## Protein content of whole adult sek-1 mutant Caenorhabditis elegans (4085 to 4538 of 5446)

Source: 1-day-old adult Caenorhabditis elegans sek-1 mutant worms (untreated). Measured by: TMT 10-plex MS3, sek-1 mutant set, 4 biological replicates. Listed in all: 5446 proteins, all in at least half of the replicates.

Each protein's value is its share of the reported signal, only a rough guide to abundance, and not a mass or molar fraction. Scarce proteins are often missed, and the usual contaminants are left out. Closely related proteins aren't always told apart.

DUF19 domain-containing protein (CELE_K10C2.8): 34 ppm; Decapping nuclease (CELE_M01G12.9): 34 ppm; DUF4440 domain-containing protein (CELE_F19F10.3): 34 ppm; RNA interference promoting factor (rde-4): 34 ppm; Palmitoyltransferase (dhhc-3): 34 ppm; Cystic Fibrosis Transmembrane conductance regulator homolog (cft-1): 34 ppm; Uncharacterized protein (pac-1): 34 ppm; Inactive angiotensin-converting enzyme-related protein (acn-1): 34 ppm; Rab-3-interacting molecule unc-10 (unc-10): 34 ppm; Thymosin beta (tth-1): 34 ppm.
DUF19 domain-containing protein (CELE_F56C9.7): 34 ppm; Transmembrane protein 53 (C09B8.4): 34 ppm; DUF19 domain-containing protein (CELE_F54F7.3): 34 ppm; Exocyst complex component 6 (sec-15): 34 ppm; Beta-arrestin arr-1 (arr-1): 34 ppm; protein-disulfide reductase (CELE_Y52E8A.3): 34 ppm; VPS35 endosomal protein sorting factor-like (CELE_F26G1.1): 34 ppm; Protein kinase C-like 1 (tpa-1): 34 ppm; Guanine nucleotide-binding protein alpha-16 subunit (gpa-16): 34 ppm; DnaJ homolog subfamily B member 1 (dnj-1): 34 ppm.
CCAAT/enhancer-binding protein homolog 2 (cebp-2): 34 ppm; C2H2-type domain-containing protein (CELE_F46F11.8): 34 ppm; KNL (Kinetochore null) Binding Protein (kbp-4): 34 ppm; Ribonuclease H (CELE_Y6D1A.1): 34 ppm; Probable endochitinase (cht-1): 34 ppm; Semaphorin-2A (mab-20): 34 ppm; ATP-dependent Clp protease ATP-binding subunit clpX-like, mitochondrial (CELE_K07A3.3): 34 ppm; BPTI/Kunitz inhibitor domain-containing protein (tag-290): 33 ppm; Beclin homolog (bec-1): 33 ppm; Peptidylprolyl isomerase (fkb-7): 33 ppm.
Peptide transporter family 1 (pept-1): 33 ppm; Pre-mRNA-splicing factor 38 (CELE_Y108G3AL.2): 33 ppm; CWF19-like protein 1 homolog (cwf-19L1): 33 ppm; Fatty Acid CoA Synthetase family (acs-16): 33 ppm; Protein SPT2 homolog (CELE_T05A12.3): 33 ppm; Protein HIRA (hira-1): 33 ppm; SPK domain-containing protein (CELE_T28A8.4): 33 ppm; GEX Interacting protein (gei-4): 33 ppm; Uncharacterized protein C45G9.9 (C45G9.9): 33 ppm; T20D4.11-like domain-containing protein (CELE_D1086.3): 33 ppm.
Serine/threonine-protein kinase zyg-8 (zyg-8): 33 ppm; Probable cytochrome P450 CYP44 (cyp-44A1): 33 ppm; SUPpressor (sup-35): 33 ppm; U2A'/phosphoprotein 32 family A C-terminal domain-containing protein (C06A8.6): 33 ppm; Poly [ADP-ribose] polymerase 1 (parp-1): 33 ppm; Acid phosphatase-like protein 2 (CELE_ZK792.1): 33 ppm; Cysteine-rich hydrophobic protein (tag-266): 33 ppm; DNA ligase IV (lig-4): 33 ppm; Derlin-1 (cup-2): 33 ppm; Mediator complex subunit 9 (CELE_Y62E10A.23): 33 ppm.
Gut granule LOss (glo-1): 33 ppm; G Protein, Alpha subunit (gpa-17): 33 ppm; Glyoxalase 1 (glod-4): 33 ppm; PAN2-PAN3 deadenylation complex subunit PAN3 (panl-3): 33 ppm; TransThyretin-Related family domain (ttr-27): 33 ppm; Protein FAM50 homolog (C47E8.4): 33 ppm; Innexin-17 (inx-17): 33 ppm; Enhancer of AKt-1 null (eak-7): 33 ppm; MARVEL domain-containing protein (CELE_M60.4): 33 ppm; K Homology domain-containing protein (C23H3.3): 33 ppm.
DeHydrogenases, Short chain (CELE_H04M03.3): 33 ppm; Retinoblastoma-like protein homolog lin-35 (lin-35): 33 ppm; PAP-associated domain-containing protein (CELE_F31C3.2): 33 ppm; Synaptonemal complex protein SYP-1 (syp-1): 33 ppm; Suppressor of aph-1 (sao-1): 33 ppm; Major sperm protein (CELE_F13A7.1): 33 ppm; TWiK family of potassium channels (twk-42): 33 ppm; Sperm Specific family, class P (ssp-35): 32 ppm; ZO-1 (Zonula Occludens tight junctional protein) Ortholog (zoo-1): 32 ppm; Methyltransferase-like 26 (CELE_Y26E6A.3): 32 ppm.
Probable glutathione reductase 2 (trxr-2): 32 ppm; MEiotic SPindle (mesp-1): 32 ppm; Uncharacterized protein C29G2.6 (C29G2.6): 32 ppm; Uncharacterized protein (CELE_H11E01.3): 32 ppm; Pol II C-terminal Interaction Domain Suppressor (cids-2): 32 ppm; DeHydrogenases, Short chain (C55A6.7): 32 ppm; Ionotropic GABA receptor subunit UNC-49B.3 (unc-49): 32 ppm; Nonsense-mediated mRNA decay factor SMG8 (smg-8): 32 ppm; Glycine N-acyltransferase-like protein (CELE_F43H9.4): 32 ppm; Serine/threonine-protein phosphatase 4 regulatory subunit 4 (CELE_F46C5.6): 32 ppm.
Phosphate carrier protein, mitochondrial (CELE_T05F1.8): 32 ppm; 2-methoxy-6-polyprenyl-1,4-benzoquinol methylase, mitochondrial (coq-5): 32 ppm; Spindle assembly abnormal protein 7 (sas-7): 32 ppm; SPK domain-containing protein (CELE_Y14H12B.2): 32 ppm; Anion transporter ABTS-2 (abts-2): 32 ppm; NADH:flavin oxidoreductase/NADH oxidase N-terminal domain-containing protein (CELE_ZK742.3): 32 ppm; NADPH-dependent diflavin oxidoreductase 1 (fre-1): 32 ppm; Uncharacterized protein (CELE_F10E7.6): 32 ppm; MaLonyl CoA Decarboxylase (mlcd-1): 32 ppm; IntraMembrane Protease (IMPAS) family (imp-1): 32 ppm.
Serine/threonine-protein phosphatase 4 regulatory subunit ppfr-4 (ppfr-4): 32 ppm; Paxillin homolog 1 (pxl-1): 32 ppm; KNL (Kinetochore null) Binding Protein (kbp-2): 32 ppm; Ubiquinone biosynthesis O-methyltransferase, mitochondrial (coq-3): 32 ppm; GTP-binding protein Rheb homolog 1 (rheb-1): 32 ppm; Cation-transporting ATPase (catp-7): 32 ppm; Probable DNA polymerase delta small subunit (F12F6.7): 32 ppm; Transcription elongation factor B polypeptide 3 (tceb-3): 32 ppm; alpha-1,2-Mannosidase (mans-1): 32 ppm; Desumoylating isopeptidase 1 homolog (F36D4.5): 32 ppm.
DNA/RNA-binding domain-containing protein (smg-7): 32 ppm; DUal OXidase (duox-2): 32 ppm; THO Complex (Transcription factor/nuclear export) subunit (thoc-3): 32 ppm; GAlactosidase/N-Acetylgalactosaminidase (gana-1): 32 ppm; Methyltransf_11 domain-containing protein (CELE_K04A8.1): 32 ppm; PQ-loop repeat-containing protein 1 (CELE_T19A6.1): 32 ppm; UBA domain-containing protein (CELE_F49C12.9): 32 ppm; Eukaryotic translation initiation factor 4E-2 (ife-2): 32 ppm; C2H2-type domain-containing protein (CELE_F34D10.4): 32 ppm; Coiled-coil domain-containing protein (CELE_F32H2.7): 32 ppm.
Phosphofurin acidic cluster sorting protein 2 (tag-232): 32 ppm; C-type lectin domain-containing protein 87 (clec-87): 31 ppm; C2H2-type domain-containing protein (CELE_F33H1.4): 31 ppm; C3H1-type domain-containing protein (CELE_F09C8.2): 31 ppm; Kinesin-like protein (klp-4): 31 ppm; RNase NYN domain-containing protein (CELE_M01E5.3): 31 ppm; Stomatin-1 (sto-1): 31 ppm; BPTI/Kunitz inhibitor domain-containing protein (CELE_F22E12.1): 31 ppm; ACyLtransferase-like (acl-9): 31 ppm; ethanolamine-phosphate cytidylyltransferase (C39D10.3): 31 ppm.
Homeobox protein ceh-60 (ceh-60): 31 ppm; SET domain-containing protein 14 (set-14): 31 ppm; Uncharacterized protein (CELE_Y39A1A.20): 31 ppm; Skp1-related protein (skr-12): 31 ppm; CELF35-1 (CELE_F35H10.10): 31 ppm; Innexin-3 (inx-3): 31 ppm; Suppressor of activated egl-4 protein 1 (saeg-1): 31 ppm; Uncharacterized protein F35H12.5 (F35H12.5): 31 ppm; Uncharacterized protein (CELE_Y47D3A.20): 31 ppm; Ras-related protein Rab-18 (CELE_Y71H2AM.12): 31 ppm.
COLlagen (col-160): 31 ppm; MARVEL domain-containing protein (C07H4.1): 31 ppm; Putative 6-phosphogluconolactonase (Y57G11C.3): 31 ppm; Dauer Up-Regulated (CELE_K07A1.5): 31 ppm; Nucleolus and neural progenitor protein-like N-terminal domain-containing protein (C23H3.5): 31 ppm; Nuclear RNA export factor 2 (nxf-2): 31 ppm; Cuticle collagen 38 (col-38): 31 ppm; Thioredoxin domain-containing protein (C53D6.4): 31 ppm; Nonsense-mediated mRNA decay protein (smg-5): 31 ppm; Biogenesis of lysosome-related organelles complex 1 subunit 1 (blos-1): 31 ppm.
Neuronal SYmmetry (nsy-4): 31 ppm; Serine/threonine-protein kinase nekl-3 (nekl-3): 31 ppm; Phospholipid-transporting ATPase (tat-4): 31 ppm; Uncharacterized protein (CELE_R11F4.3): 31 ppm; Vacuolar-sorting protein SNF8 (vps-22): 31 ppm; Uncharacterized protein (C49A9.5): 31 ppm; C-type LECtin (clec-223): 31 ppm; Myb-like domain-containing protein (B0261.1): 31 ppm; Uncharacterized protein (CELE_F08F8.9): 31 ppm; Neuropeptide-like peptides nlp-40 (nlp-40): 31 ppm.
Caveolin-1 (cav-1): 30 ppm; Protein AAR2 homolog (F10B5.2): 30 ppm; Phytoene synthase (B0334.5): 30 ppm; THO complex subunit 2 (CELE_Y34D9A.3): 30 ppm; GRounDhog (Hedgehog-like family) (grd-6): 30 ppm; DeHydrogenases, Short chain (dhs-4): 30 ppm; Lipoprotein (C01G6.3): 30 ppm; E3 SUMO-protein ligase NSE2 (CELE_ZK1248.11): 30 ppm; FCH domain-containing protein (CELE_K02C4.5): 30 ppm; Serine or cysteine protease inhibitor (srp-6): 30 ppm.
Tetratricopeptide repeat protein 38 (CELE_Y54G11A.7): 30 ppm; Molybdopterin synthase catalytic subunit (nmrk-1): 30 ppm; MAGI (Membrane Associated Guanylate kinase Inverted) homolog (magi-1): 30 ppm; Endonuclease G, mitochondrial (cps-6): 30 ppm; RING-type domain-containing protein (CELE_T01C3.3): 30 ppm; AECM cysteine-cradle domain-containing protein (CELE_F33D4.6): 30 ppm; Saposin B-type domain-containing protein (CELE_Y106G6H.1): 30 ppm; Heavy chain, Unconventional Myosin (hum-7): 30 ppm; Eukaryotic translation initiation factor 4E-4 (ife-4): 30 ppm; Probable cleavage and polyadenylation specificity factor subunit 2 (cpsf-2): 30 ppm.
Major facilitator superfamily (MFS) profile domain-containing protein (CELE_F32H5.4): 30 ppm; Isopentenyl-diphosphate isomerase (idi-1): 30 ppm; Long chain fatty acid elongase 5 (elo-5): 30 ppm; Uncharacterized protein C56G2.3 (C56G2.3): 30 ppm; Uncharacterized protein (CELE_F58A6.5): 30 ppm; RING-type domain-containing protein (CELE_F30F8.1): 30 ppm; Putative hydroxypyruvate isomerase (C05D11.5): 30 ppm; Amino Acid Transporter (aat-4): 30 ppm; Fucose-specific lectin (CELE_F52E4.5): 30 ppm; Mediator of RNA polymerase II transcription subunit 21 (mdt-21): 30 ppm.
Protein-tyrosine-phosphatase (CELE_Y48G9A.9): 30 ppm; Enoyl-CoA Hydratase (ech-9): 30 ppm; DZF domain-containing protein (CELE_R11H6.5): 30 ppm; Nuclear Pore complex Protein (npp-4): 30 ppm; BRCT domain-containing protein (CELE_Y37E11B.10): 30 ppm; Trans-Golgi Network protein homolog (tgn-38): 30 ppm; phospholipase A2 (C45B2.6): 30 ppm; PaNtothenate Kinase (pnk-4): 30 ppm; Citramalyl-CoA lyase, mitochondrial (C01G10.7): 30 ppm; CUB-like domain-containing protein (CELE_F53C11.1): 30 ppm.
Protein lin-15B (lin-15B): 30 ppm; GTP cyclohydrolase I Feedback Regulatory Protein homolog (gfrp-1): 30 ppm; Uncharacterized protein (CELE_ZK484.4): 30 ppm; Syntrophin-1 (stn-1): 30 ppm; Enoyl-[acyl-carrier-protein] reductase, mitochondrial (Y48A6B.9): 30 ppm; Unconventional myosin heavy chain 6 (hum-6): 30 ppm; SPRY domain-containing protein 7 (CELE_F18H3.1): 30 ppm; Eukaryotic translation initiation factor 2-alpha kinase gcn-2 (gcn-2): 29 ppm; Major sperm protein (CELE_F36H12.3): 29 ppm; Carboxylesterase type B domain-containing protein (CELE_ZC376.2): 29 ppm.
Nucleus (CELE_Y43F4B.10): 29 ppm; ABC-type glutathione-S-conjugate transporter (mrp-2): 29 ppm; ORC (Origin Recognition Complex) subunit (orc-4): 29 ppm; Protein-tyrosine-phosphatase (CELE_Y39B6A.30): 29 ppm; Kinetochore-binding protein 3 (kbp-3): 29 ppm; Histidine kinase (C52E4.7): 29 ppm; G-protein regulator 2 (gpr-2): 29 ppm; Regulator of spindle assembly protein 2 (rsa-2): 29 ppm; ELRR (Extracellular Leucine-Rich Repeat) ONly (lron-8): 29 ppm; Rab-like protein 6 (CELE_F08G12.1): 29 ppm.
Infection Response protein (irg-3): 29 ppm; Growth-regulating factor (CELE_ZK470.2): 29 ppm; Retinoblastoma-binding protein homolog 5 (rbbp-5): 29 ppm; Anion transporter ABTS-3 (abts-3): 29 ppm; Tyrosine decarboxylase (tdc-1): 29 ppm; Ectopic P granules protein 2 (epg-2): 29 ppm; GCF C-terminal domain-containing protein (CELE_F43G9.12): 29 ppm; Major facilitator superfamily (MFS) profile domain-containing protein (CELE_Y82E9BR.16): 29 ppm; Uncharacterized protein (CELE_Y51F10.11): 29 ppm; Biotin Protein Ligase (bpl-1): 29 ppm.
Alpha-catulin (ctn-1): 29 ppm; Iron-sulfur cluster assembly 1 homolog, mitochondrial (CELE_Y39B6A.3): 29 ppm; SNAPc (Small Nuclear RNA Activating Complex) homolog (snpc-1.2): 29 ppm; Spindle assembly abnormal protein 5 (sas-5): 29 ppm; Flavin-containing monooxygenase (C01H6.4): 29 ppm; DM2 domain-containing protein (CELE_T24G10.2): 29 ppm; Cuticle collagen 12 (col-12): 29 ppm; Major facilitator superfamily (MFS) profile domain-containing protein (CELE_Y15E3A.4): 29 ppm; Amidase domain-containing protein (CELE_Y53F4B.18): 29 ppm; Paralysed Arrest at Two-fold (pat-10): 29 ppm.
Transporter (snf-11): 29 ppm; N-acetylglucosamine-6-phosphate deacetylase (F59B2.3): 29 ppm; TPR_REGION domain-containing protein (CELE_Y76B12C.6): 29 ppm; CHImaeriN (Rac-GTPase-activating protein) homolog (chin-1): 29 ppm; DUF4210 domain-containing protein (B0001.3): 29 ppm; LiPoate Ligase (lpl-1): 29 ppm; SS18 N-terminal domain-containing protein (CELE_ZK973.9): 29 ppm; Peptidyl-prolyl cis-trans isomerase 10 (cyn-10): 29 ppm; Uncharacterized protein (C56C10.11): 29 ppm; V-type proton ATPase 116 kDa subunit a 4 (vha-7): 29 ppm.
UBX domain-containing protein 6 (ubxn-6): 29 ppm; ACyLtransferase-like (acl-3): 29 ppm; Major facilitator superfamily (MFS) profile domain-containing protein (CELE_T28C12.2): 28 ppm; CYtochrome P450 family (cyp-34a4): 28 ppm; Coiled-coil domain-containing protein mdt-28 (mdt-28): 28 ppm; Uridine diphosphate glucose pyrophosphatase NUDT14 (C50F4.16): 28 ppm; Dauer or Aging adult Overexpression (dao-2): 28 ppm; AMP-Activated protein Kinase Gamma subunit (aakg-5): 28 ppm; Chromosome Transmission Fidelity factor homolog (ctf-18): 28 ppm; CS domain-containing protein (CELE_Y73B6BL.27): 28 ppm.
Signal transducer and activator of transcription b (sta-2): 28 ppm; DUF148 domain-containing protein (CELE_T04G9.7): 28 ppm; Nuclear hormone receptor family member nhr-69 (nhr-69): 28 ppm; Complex 1 LYR protein domain-containing protein (CELE_R08D7.4): 28 ppm; 2-amino-3-carboxymuconate-6-semialdehyde decarboxylase (acsd-1): 28 ppm; SEA domain-containing protein (CELE_Y48G1BR.1): 28 ppm; SMN (Human Survival Motor Neuron gene) homolog (smn-1): 28 ppm; ER membrane protein complex subunit 4 (perm-3): 28 ppm; Pre-mRNA-splicing factor Syf1/CRNKL1-like C-terminal HAT-repeats domain-containing protein (CELE_M03F8.3): 28 ppm; Tetratricopeptide repeat protein 36 (ttc-36): 28 ppm.
Secreted protein (CELE_T27E7.1): 28 ppm; Secreted protein (CELE_F28F5.6): 28 ppm; RAB family (rab-19): 28 ppm; NADP-dependent oxidoreductase domain-containing protein (CELE_F53F1.3): 28 ppm; Major facilitator superfamily (MFS) profile domain-containing protein (CELE_Y51A2D.18): 28 ppm; CARMIL (Capping, ARp2/3, Myosin I Linker protein) homolog (crml-1): 28 ppm; DNA-directed RNA polymerase II subunit rpb-9 (rpb-9): 28 ppm; Secreted protein (CELE_T08B6.9): 28 ppm; SAYSvFN domain-containing protein (C13F10.5): 28 ppm; Uncharacterized protein F44E2.9 (F44E2.9): 28 ppm.
Ubiquitin-like protein 5 (ubl-5): 28 ppm; DUF4105 domain-containing protein (CELE_W10G11.19): 28 ppm; G Protein, Gamma subunit (gpc-2): 28 ppm; DOMON domain-containing protein Y73F4A.1 (Y73F4A.1): 28 ppm; Mediator of RNA polymerase II transcription subunit 20 (mdt-20): 28 ppm; FErroChelatase-Like (fecl-1): 28 ppm; DNaJ domain (Prokaryotic heat shock protein) (dnj-28): 28 ppm; EF-hand domain-containing protein (CELE_F43C9.2): 28 ppm; Bestrophin homolog (best-22): 28 ppm; Protein FAM76A (CELE_K04F10.7): 28 ppm.
TRansport Protein Particle (trpp-10): 28 ppm; Slit-Robo GAP homolog (srgp-1): 28 ppm; MEiosis-to-MItosis transition associated (memi-3): 28 ppm; Abnormal cell migration protein 10 (mig-10): 28 ppm; DUF4210 domain-containing protein (CELE_T13F2.6): 28 ppm; COLlagen (col-63): 28 ppm; Uncharacterized protein (C46E10.1): 28 ppm; CUP-5L (cup-5): 28 ppm; F-box domain-containing protein (CELE_Y82E9BR.19): 28 ppm; Amine oxidase (C34H4.1): 28 ppm.
Protein cmt-1 (cmt-1): 28 ppm; DUF4440 domain-containing protein (CELE_Y105C5B.5): 27 ppm; ORC (Origin Recognition Complex) subunit (orc-5): 27 ppm; Flavin-containing monooxygenase (fmo-4): 27 ppm; Vacuolar protein sorting-associated protein 11 homolog (vps-11): 27 ppm; Protein-tyrosine-phosphatase (CELE_K09F6.3): 27 ppm; Netrin receptor unc-40 (unc-40): 27 ppm; dTDP-4-dehydrorhamnose 3,5-epimerase (C14F11.6): 27 ppm; ILEI/PANDER domain-containing protein (CELE_M70.4): 27 ppm; Condensin-2 complex subunit hcp-6 (hcp-6): 27 ppm.
Uncharacterized protein (CELE_Y4C6A.4): 27 ppm; NAD kinase 2, mitochondrial (CELE_Y17G7B.10): 27 ppm; Uncharacterized protein (C36B1.11): 27 ppm; Forkhead box protein O (daf-16): 27 ppm; Serine/threonine-protein phosphatase 2A activator (CELE_Y71H2AM.20): 27 ppm; T-cell activation inhibitor, mitochondrial (C35B8.3): 27 ppm; GaLactoFuranose synthesis (UGM, UDP-galactopyranose mutase) (glf-1): 27 ppm; MADF domain-containing protein (C30G7.3): 27 ppm; LSM Sm-like protein (lsm-3): 27 ppm; Zwei Ig domain protein zig-1 (zig-1): 27 ppm.
Hydrolase_4 domain-containing protein (CELE_F10D2.10): 27 ppm; Protein pid-1 (pid-1): 27 ppm; Decapping nuclease (CELE_F07H5.10): 27 ppm; Ubiquitin-like domain-containing protein (C16C8.16): 27 ppm; Uterine Lumin Expressed/locailized (ule-3): 27 ppm; Non-specific serine/threonine protein kinase (CELE_F02E8.4): 27 ppm; Protein qua-1 (qua-1): 27 ppm; Protein let-99 (let-99): 27 ppm; Molybdenum cofactor biosynthesis protein moc-5 (moc-5): 27 ppm; Regulation of longevity by E3 ubiquitin-protein ligase (rle-1): 27 ppm.
SAPK/ERK kinase (sek-4): 27 ppm; Putative sphingolipid delta(4)-desaturase (F33D4.4): 27 ppm; Ligand-Gated ion Channel (lgc-26): 27 ppm; MItoGuArdin homolog (CELE_K01D12.6): 27 ppm; Cuticle protein (CELE_E04F6.8): 27 ppm; Transcription initiation factor TFIID subunit 4 (taf-4): 27 ppm; Uncharacterized protein (C01C10.2): 27 ppm; Alanine--tRNA ligase, mitochondrial (aars-1): 27 ppm; Lysozyme-like protein 1 (lys-1): 27 ppm; AAA+ ATPase domain-containing protein (CELE_F56F11.4): 27 ppm.
Related to yeast Vacuolar Protein Sorting factor (vps-20): 27 ppm; ADP/ATP translocase (C47E12.2): 27 ppm; Major facilitator superfamily (MFS) profile domain-containing protein (CELE_T08B1.1): 27 ppm; Mitochondrial import inner membrane translocase subunit Tim10B (tin-9.2): 27 ppm; RNA-binding protein pos-1 (pos-1): 27 ppm; Dauer abnormal formation protein 25 (daf-25): 27 ppm; Neprilysin-1 (nep-1): 27 ppm; IWS1-like protein (F13B12.1): 27 ppm; CystaTHionine gamma lyase (cth-1): 27 ppm; Nucleoporin NUP35 (npp-19): 27 ppm.
E3 ubiquitin-protein ligase TRIP12 (CELE_W05F2.4): 27 ppm; Set1 WD40 repeat protein homolog (swd-2.2): 27 ppm; C. Elegans Homeobox (ceh-100): 27 ppm; Peptidyl-prolyl cis-trans isomerase 9 (cyn-9): 26 ppm; CRAL/TRIO and GOLD domain containing (ctg-2): 26 ppm; AAA+ ATPase domain-containing protein (C10G11.8): 26 ppm; 2 (Zwei) IG domain protein (zig-9): 26 ppm; Downstream Of DAF-16 (Regulated by DAF-16) (dod-17): 26 ppm; Secreted protein (CELE_T11B7.5): 26 ppm; Alpha-(1,3)-fucosyltransferase fut-3 (fut-3): 26 ppm.
Pept_C1 domain-containing protein (CELE_R07E3.1): 26 ppm; Small Nuclear RibonucleoProtein homolog (snrp-40.2): 26 ppm; DUF4015 domain-containing protein (B0261.6): 26 ppm; JmjC domain-containing protein (CELE_Y73B3A.1): 26 ppm; Arf-GAP with ANK repeat and PH domain-containing protein cnt-2 (cnt-2): 26 ppm; CYtochrome P450 family (cyp-35c1): 26 ppm; Gamma Butyrobetaine Hydroxylase (gbh-2): 26 ppm; Meiotic recombination protein rec-8 (rec-8): 26 ppm; TFIIS N-terminal domain-containing protein (mdt-26): 26 ppm; Insulin-like receptor (daf-2): 26 ppm.
DyNactin Complex component (dnc-3): 26 ppm; Probable glycerol kinase (R11F4.1): 26 ppm; Fibronectin type-III domain-containing protein (C34C12.2): 26 ppm; GPI transamidase component PIG-S (hpo-5): 26 ppm; Chloride channel CLIC-like protein 1 (ooc-3): 26 ppm; Tryptophan--tRNA ligase, mitochondrial (wars-2): 26 ppm; Mitochondrial scaffolding protein 1 (mics-1): 26 ppm; Probable cytochrome c 2.2 (cyc-2.2): 26 ppm; Histone H3-like centromeric protein hcp-3 (hcp-3): 26 ppm; Tyrosine-protein kinase receptor cam-1 (cam-1): 26 ppm.
RWD domain-containing protein (CELE_T26E3.4): 26 ppm; Guanine nucleotide exchange protein smcr-8 (smcr-8): 26 ppm; Origin recognition complex subunit 2 (orc-2): 26 ppm; Na+/K+ ATPase, Beta subunit (nkb-2): 26 ppm; Uncharacterized protein (C46A5.6): 26 ppm; Diphthine--ammonia ligase (CELE_E01A2.5): 26 ppm; Chondroitin proteoglycan 4 domain-containing protein (C14B1.9): 26 ppm; Hepatocellular carcinoma-associated antigen 59 (CELE_T23G11.4): 26 ppm; Protein kinase domain-containing protein (CELE_F14B8.5): 26 ppm; UDP-glucuronosyltransferase (ugt-61): 26 ppm.
Enoyl-CoA Hydratase (ech-3): 26 ppm; Arginyl-tRNA--protein transferase 1 (ate-1): 26 ppm; Protein wntless homolog (mig-14): 26 ppm; Nucleotid_trans domain-containing protein (CELE_R07B7.6): 26 ppm; FK506-binding protein 5-like (CELE_F56D5.6): 26 ppm; MRH domain-containing protein (CELE_F48E8.4): 26 ppm; Mediator of RNA polymerase II transcription subunit 11 (mdt-11): 26 ppm; Ground-like domain-containing protein (CELE_R02D5.3): 26 ppm; Energy transducer TonB (CELE_ZK546.4): 26 ppm; p-GlycoProtein related (pgp-5): 26 ppm.
Carrier protein (C2) (CELE_T09F3.2): 25 ppm; DUF19 domain-containing protein (CELE_F53H4.2): 25 ppm; Maternal uncoordinated protein 2 (mau-2): 25 ppm; Frataxin, mitochondrial (frh-1): 25 ppm; Uncharacterized protein B0416.7 (B0416.7): 25 ppm; Endoprotease bli-4 (bli-4): 25 ppm; Fungal lipase-type domain-containing protein (CELE_Y49E10.18): 25 ppm; Mucin-5AC (CELE_Y73E7A.8): 25 ppm; Cleavage Factor IM (CFIm) homolog (cfim-1): 25 ppm; TransThyretin-Related family domain (ttr-36): 25 ppm.
CCCH-type zinc finger protein oma-1 (oma-1): 25 ppm; Centromere protein S (CELE_Y48E1C.1): 25 ppm; GLOBIN domain-containing protein (CELE_F23D12.11): 25 ppm; Uncharacterized protein (CELE_F40G9.5): 25 ppm; Aminotran_5 domain-containing protein (CELE_Y71H2B.5): 25 ppm; SCP-Like extracellular protein (scl-2): 25 ppm; Amino acid transporter protein 6 (aat-6): 25 ppm; MOSC domain-containing protein (CELE_F56A11.5): 25 ppm; Protein kinase domain-containing protein (hpo-11): 25 ppm; Nucleolar pre-ribosomal-associated protein 1 C-terminal domain-containing protein (CELE_T05H4.10): 25 ppm.
Trehalase (tre-2): 25 ppm; Haloacid dehalogenase-like hydrolase domain-containing protein 2 (CELE_K08B12.3): 25 ppm; Uncharacterized protein (C17G1.2): 25 ppm; GM2 Activator Protein family member (C34E7.4): 25 ppm; Beta-LACTamase domain containing (lact-9): 25 ppm; C2H2-type domain-containing protein (CELE_F54D8.6): 25 ppm; Ig-like and fibronectin type-III domain-containing protein 2 (igdb-2): 25 ppm; RNA polymerase I-specific transcription initiation factor tif-1A (tif-1A): 25 ppm; P-glycoprotein 14 (pgp-14): 25 ppm; Repressor of RNA polymerase III transcription MAF1 (mafr-1): 25 ppm.
C-type LECtin (clec-150): 25 ppm; Chitin synthase chs-1 (chs-1): 25 ppm; Thioredoxin domain-containing protein (CELE_ZK973.11): 25 ppm; Mediator of RNA polymerase II transcription subunit 1.2 (mdt-1.2): 25 ppm; Receptor expression-enhancing protein (CELE_F56B3.6): 25 ppm; Tyrosine aminotransferase (tatn-1): 25 ppm; Protein-lysine N-methyltransferase M142.8 (M142.8): 25 ppm; Mammalian ELKS/CAST/ERC/Rab6 interacting protein homolog (elks-1): 25 ppm; Glycolipid transfer protein domain-containing protein (CELE_K08E4.2): 25 ppm; BAR domain-containing protein (CELE_Y106G6A.4): 25 ppm.
Protein NATD1 (CELE_ZK1098.11): 25 ppm; Vacuolar protein sorting-associated protein 54 (vps-54): 25 ppm; Lipid-binding serum glycoprotein C-terminal domain-containing protein (C06G1.1): 25 ppm; Secreted protein (CELE_T02E9.5): 25 ppm; Carboxylic ester hydrolase (CELE_F55F3.2): 25 ppm; Protein lilliputian (CELE_F32D1.7): 24 ppm; Ig-like and fibronectin type-III domain-containing protein C27B7.7 (C27B7.7): 24 ppm; PolyKetide Synthase (pks-1): 24 ppm; Aurora/Ipl1 Related kinase (air-1): 24 ppm; Mitochondrial import inner membrane translocase subunit Tim29 (CELE_R04F11.5): 24 ppm.
NTF2-related export protein (nxt-1): 24 ppm; Beta'-coat protein (CELE_Y41C4A.32): 24 ppm; PID domain-containing protein (CELE_R148.5): 24 ppm; Transcription initiation factor TFIID subunit 1 (taf-1): 24 ppm; Guanine nucleotide-binding protein alpha-12 subunit (gpa-12): 24 ppm; Glutathione S-Transferase (gst-12): 24 ppm; ABl Interactor homolog (abi-1): 24 ppm; Neuropeptide-Like Protein (CELE_Y53F4B.23): 24 ppm; Non-structural maintenance of chromosomes element 4 (CELE_F14H3.6): 24 ppm; ATP synthase subunit epsilon (CELE_Y82E9BR.22): 24 ppm.
TBC (Tre-2/Bub2/Cdc16) domain family (tbc-7): 24 ppm; Centromere/kinetochore protein zw10 homolog (CELE_D2030.11): 24 ppm; BPTI/Kunitz inhibitor domain-containing protein (CELE_K11D12.13): 24 ppm; Regulator of G-protein signaling 7 (eat-16): 24 ppm.